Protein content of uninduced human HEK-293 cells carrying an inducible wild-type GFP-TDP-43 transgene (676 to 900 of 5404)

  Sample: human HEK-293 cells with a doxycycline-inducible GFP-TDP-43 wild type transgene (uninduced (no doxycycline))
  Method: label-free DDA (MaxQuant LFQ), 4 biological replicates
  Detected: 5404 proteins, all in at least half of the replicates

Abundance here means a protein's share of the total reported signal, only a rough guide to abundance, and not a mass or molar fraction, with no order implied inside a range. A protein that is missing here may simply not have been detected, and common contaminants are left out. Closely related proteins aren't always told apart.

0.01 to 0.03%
symbol	protein
ABCF1	ATP-binding cassette sub-family F member 1
ABCF2	ATP-binding cassette sub-family F member 2
ACAA2	3-ketoacyl-CoA thiolase, mitochondrial
ACOT7	Cytosolic acyl coenzyme A thioester hydrolase
ACTL6A	Actin-like protein 6A
ACTR2	Actin-related protein 2
AGPS	Alkyldihydroxyacetonephosphate synthase, peroxisomal
AHSA1	Activator of 90 kDa heat shock protein ATPase homolog 1
AKR1A1	Aldo-keto reductase family 1 member A1
AKR1B1	Aldo-keto reductase family 1 member B1
ALDH1A2	Retinal dehydrogenase 2
ALDH2	Aldehyde dehydrogenase, mitochondrial
ANP32E	Acidic leucine-rich nuclear phosphoprotein 32 family member E
ARCN1	Coatomer subunit delta
ATP5PF	ATP synthase peripheral stalk subunit F6, mitochondrial
ATP5PO	ATP synthase peripheral stalk subunit OSCP, mitochondrial
ATP6V1B2	V-type proton ATPase subunit B, brain isoform
ATXN2L	Ataxin-2-like protein
BAG2	BAG family molecular chaperone regulator 2
BANF1	Barrier-to-autointegration factor
BAZ1B	Tyrosine-protein kinase BAZ1B
BCAS2	Pre-mRNA-splicing factor SPF27
BRIX1	Ribosome biogenesis protein BRX1 homolog
BTF3L4	Transcription factor BTF3 homolog 4
BZW1	eIF5-mimic protein 2
CCDC124	Coiled-coil domain-containing protein 124
CDC42	Cell division control protein 42 homolog
CISD2	CDGSH iron-sulfur domain-containing protein 2
CLIC4	Chloride intracellular channel protein 4
CLINT1	Clathrin interactor 1
CLUH	Clustered mitochondria protein homolog
CNDP2	Cytosolic non-specific dipeptidase
CNOT1	CCR4-NOT transcription complex subunit 1
COPS3	COP9 signalosome complex subunit 3
CPNE3	Copine-3
CSNK2B	Casein kinase II subunit beta
CYB5R3	NADH-cytochrome b5 reductase 3
DBN1	Drebrin
DBNL	Drebrin-like protein
DDAH1	N(G),N(G)-dimethylarginine dimethylaminohydrolase 1
DDX27	Probable ATP-dependent RNA helicase DDX27
DDX42	ATP-dependent RNA helicase DDX42
DIAPH1	Protein diaphanous homolog 1
DLAT	Dihydrolipoyllysine-residue acetyltransferase component of pyruvate dehydrogenase complex, mitochondrial
DNAJA2	DnaJ homolog subfamily A member 2
DNAJC8	DnaJ homolog subfamily C member 8
DNM1L	Dynamin-1-like protein
DPYSL2	Dihydropyrimidinase-related protein 2
DRG1	Developmentally-regulated GTP-binding protein 1
DTYMK	Thymidylate kinase
DYNLRB1	Dynein light chain roadblock-type 1
ECPAS	Proteasome adapter and scaffold protein ECM29
EDC4	Enhancer of mRNA-decapping protein 4
EDF1	Endothelial differentiation-related factor 1
EIF3F	Eukaryotic translation initiation factor 3 subunit F
EIF3H	Eukaryotic translation initiation factor 3 subunit H
EIF3K	Eukaryotic translation initiation factor 3 subunit K
EIF3M	Eukaryotic translation initiation factor 3 subunit M
EIF4B	Eukaryotic translation initiation factor 4B
EIF4G2	Eukaryotic translation initiation factor 4 gamma 2
EIF5B	Eukaryotic translation initiation factor 5B
EIF6	Eukaryotic translation initiation factor 6
ELAC2	Zinc phosphodiesterase ELAC protein 2
ELOB	Elongin-B
EMD	Emerin
EPB41L3	Band 4.1-like protein 3
EPPK1	Epiplakin
ERLIN2	Erlin-2
ERP44	Endoplasmic reticulum resident protein 44
ESYT1	Extended synaptotagmin-1
EXOSC10	Exosome complex component 10
FARSA	Phenylalanine--tRNA ligase alpha subunit
FAU	Ubiquitin-like FUBI-ribosomal protein eS30 fusion protein
FHL1	Four and a half LIM domains protein 1
GDI1	Rab GDP dissociation inhibitor alpha
GLOD4	Glyoxalase domain-containing protein 4
GNB1	Guanine nucleotide-binding protein G(I)/G(S)/G(T) subunit beta-1
GNL3	Guanine nucleotide-binding protein-like 3
GOLGB1	Golgin subfamily B member 1
GRPEL1	GrpE protein homolog 1, mitochondrial
GRSF1	G-rich sequence factor 1
GSTP1	Glutathione S-transferase P
GTF2I	General transcription factor II-I
H1-10	Histone H1.10
HADHB	Trifunctional enzyme subunit beta, mitochondrial
HDGFL2	Hepatoma-derived growth factor-related protein 2
HEXB	Beta-hexosaminidase subunit beta
HNRNPUL1	Heterogeneous nuclear ribonucleoprotein U-like protein 1
HSD17B4	Peroxisomal multifunctional enzyme type 2
IDE	Insulin-degrading enzyme
IDH3B	Isocitrate dehydrogenase [NAD] subunit beta, mitochondrial
IQGAP2	Ras GTPase-activating-like protein IQGAP2
ISOC1	Isochorismatase domain-containing protein 1
KPNA6	Importin subunit alpha-7
LASP1	LIM and SH3 domain protein 1
LCP1	Plastin-2
LIG3	DNA ligase 3
LIMA1	LIM domain and actin-binding protein 1
LMAN2	Vesicular integral-membrane protein VIP36
LMNB2	Lamin-B2
LONP1	Lon protease homolog, mitochondrial
MAPK1	Mitogen-activated protein kinase 1
MDN1	Midasin
ME2	NAD-dependent malic enzyme, mitochondrial
MPI	Mannose-6-phosphate isomerase
MRE11	Double-strand break repair protein MRE11
MRPL12	Large ribosomal subunit protein bL12m
MRTO4	mRNA turnover protein 4 homolog
MSH2	DNA mismatch repair protein Msh2
MSN	Moesin
NAA50	N-alpha-acetyltransferase 50
NAT10	RNA cytidine acetyltransferase
NCAPD2	Condensin complex subunit 1
NDUFA4	Cytochrome c oxidase subunit NDUFA4
NDUFS1	NADH-ubiquinone oxidoreductase 75 kDa subunit, mitochondrial
NKRF	NF-kappa-B-repressing factor
NMT1	Glycylpeptide N-tetradecanoyltransferase 1
NNT	NAD(P) transhydrogenase, mitochondrial
NOC3L	Nucleolar complex protein 3 homolog
NOMO1	BOS complex subunit NOMO1
NSF	Vesicle-fusing ATPase
NSFL1C	NSFL1 cofactor p47
NUCB2	Nucleobindin-2
NUP153	Nuclear pore complex protein Nup153
NUP155	Nuclear pore complex protein Nup155
NUP214	Nuclear pore complex protein Nup214
OGT	UDP-N-acetylglucosamine--peptide N-acetylglucosaminyltransferase 110 kDa subunit
OPA1	Dynamin-like GTPase OPA1, mitochondrial
PAK2	Serine/threonine-protein kinase PAK 2
PARN	Poly(A)-specific ribonuclease PARN
PDCD11	Protein RRP5 homolog
PDHA1	Pyruvate dehydrogenase E1 component subunit alpha, somatic form, mitochondrial
PDS5A	Sister chromatid cohesion protein PDS5 homolog A
PFDN1	Prefoldin subunit 1
PFDN2	Prefoldin subunit 2
PFDN5	Prefoldin subunit 5
PFDN6	Prefoldin subunit 6
PGAM5	Serine/threonine-protein phosphatase PGAM5, mitochondrial
PIN4	Peptidyl-prolyl cis-trans isomerase NIMA-interacting 4
PITRM1	Presequence protease, mitochondrial
PLEC	Plectin
PPAT	Amidophosphoribosyltransferase
PPIF	Peptidyl-prolyl cis-trans isomerase F, mitochondrial
PPP1CC	Serine/threonine-protein phosphatase PP1-gamma catalytic subunit
PRDX5	Peroxiredoxin-5, mitochondrial
PRMT1	Protein arginine N-methyltransferase 1
PRPF40A	Pre-mRNA-processing factor 40 homolog A
PSMA3	Proteasome subunit alpha type-3
PSMA4	Proteasome subunit alpha type-4
PSMB2	Proteasome subunit beta type-2
PSMB5	Proteasome subunit beta type-5
PSMB7	Proteasome subunit beta type-7
PSMD13	26S proteasome non-ATPase regulatory subunit 13
PSMD4	26S proteasome non-ATPase regulatory subunit 4
PSMD6	26S proteasome non-ATPase regulatory subunit 6
PSMD7	26S proteasome non-ATPase regulatory subunit 7
PSPC1	Paraspeckle component 1
PTMA	Prothymosin alpha
PTPN11	Tyrosine-protein phosphatase non-receptor type 11
PTS	6-pyruvoyl tetrahydrobiopterin synthase
RAB1A	Ras-related protein Rab-1A
RAE1	mRNA export factor RAE1
RALY	RNA-binding protein Raly
RBM14	RNA-binding protein 14
RBM28	RNA-binding protein 28
RIF1	Telomere-associated protein RIF1
RNPS1	RNA-binding protein with serine-rich domain 1
RPA2	Replication protein A 32 kDa subunit
RPL18A	Large ribosomal subunit protein eL20
RPL22	Large ribosomal subunit protein eL22
RPS15	Small ribosomal subunit protein uS19
RPS15A	Small ribosomal subunit protein uS8
RPS24	Small ribosomal subunit protein eS24
RPS28	Small ribosomal subunit protein eS28
RRM1	Ribonucleoside-diphosphate reductase large subunit
RRP12	RRP12-like protein
RTRAF	RNA transcription, translation and transport factor protein
RYR3	Ryanodine receptor 3
S100A11	Protein S100-A11
SCP2	Sterol carrier protein 2
SDHB	Succinate dehydrogenase [ubiquinone] iron-sulfur subunit, mitochondrial
SEC13	Protein SEC13 homolog
SEPHS1	Selenide, water dikinase 1
SEPTIN2	Septin-2
SF1	Splicing factor 1
SGTA	Small glutamine-rich tetratricopeptide repeat-containing protein alpha
SLC25A3	Solute carrier family 25 member 3
SLC3A2	Amino acid transporter heavy chain SLC3A2
SMS	Spermine synthase
SNAPC4	snRNA-activating protein complex subunit 4
SNRPA	U1 small nuclear ribonucleoprotein A
SNRPA1	U2 small nuclear ribonucleoprotein A'
SNW1	SNW domain-containing protein 1
SNX2	Sorting nexin-2
SPAG9	C-Jun-amino-terminal kinase-interacting protein 4
SRM	Spermidine synthase
SRRM1	Serine/arginine repetitive matrix protein 1
SRSF11	Serine/arginine-rich splicing factor 11
STK26	Serine/threonine-protein kinase 26
STUB1	E3 ubiquitin-protein ligase CHIP
SUPT6H	Transcription elongation factor SPT6
TECR	Very-long-chain enoyl-CoA reductase
TES	Testin
TFRC	Transferrin receptor protein 1
TIMM50	Mitochondrial import inner membrane translocase subunit TIM50
TMED10	Transmembrane emp24 domain-containing protein 10
TOP2B	DNA topoisomerase 2-beta
TPD52L2	Tumor protein D54
TPM3	Tropomyosin alpha-3 chain
TUBG1/TUBG2	Tubulin gamma-1 chain
TXLNA	Alpha-taxilin
TXNDC17	Thioredoxin domain-containing protein 17
U2SURP	U2 snRNP-associated SURP motif-containing protein
UBE2I	SUMO-conjugating enzyme UBC9
UBTF	Nucleolar transcription factor 1
UQCRFS1/UQCRFS1P1	Cytochrome b-c1 complex subunit Rieske, mitochondrial
USO1	General vesicular transport factor p115
VAPB	Vesicle-associated membrane protein-associated protein B/C
VAT1	Synaptic vesicle membrane protein VAT-1 homolog
VPS35	Vacuolar protein sorting-associated protein 35
XPO5	Exportin-5
YBX3	Y-box-binding protein 3
YTHDF2	YTH domain-containing family protein 2
ZFR	Zinc finger RNA-binding protein
ZNF326	DBIRD complex subunit ZNF326